Title: ApoE knockout versus wild-type: polar metabolites in unstimulated mouse bone marrow-derived macrophages

Bone marrow-derived macrophages were differentiated with M-CSF from whole-body ApoE knockout and wild-type C57BL/6J mice and compared without stimulation. Apolipoprotein E is made by macrophages as well as liver. Beyond its role in lipoprotein clearance, it is proposed to restrain inflammation partly by supporting fatty acid oxidation and mitochondrial metabolism.

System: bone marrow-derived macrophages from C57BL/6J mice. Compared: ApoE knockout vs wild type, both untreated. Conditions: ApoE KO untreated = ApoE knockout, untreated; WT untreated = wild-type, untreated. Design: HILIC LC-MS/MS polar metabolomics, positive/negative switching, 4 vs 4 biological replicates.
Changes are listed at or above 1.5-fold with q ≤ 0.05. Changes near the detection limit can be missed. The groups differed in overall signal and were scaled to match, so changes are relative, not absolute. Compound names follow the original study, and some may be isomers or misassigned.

Of 178 compounds tested, 2 were higher and 3 lower in “ApoE KO untreated” than in “WT untreated”.

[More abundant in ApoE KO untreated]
  Isobutyric acid  5.8x, 4/4 agree, q=0.01
  Galactosamine or Glucosamine  3.2x, 4/4 agree, q=0.03

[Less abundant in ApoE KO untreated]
  Deoxyinosine  5.6x, 3/3 agree, q=0.01
  Citric acid or Isocitric acid  2.3x, 4/4 agree, q=0.04

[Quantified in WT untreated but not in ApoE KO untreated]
  Dimethylglycine  4/4 replicates

A handful of metabolites differ. Citrate/isocitrate and deoxyinosine are lower in knockout cells, while isobutyric acid and a hexosamine are higher. Lower citrate fits the idea that ApoE supports TCA cycle activity, but the cells of each genotype came from separate mice.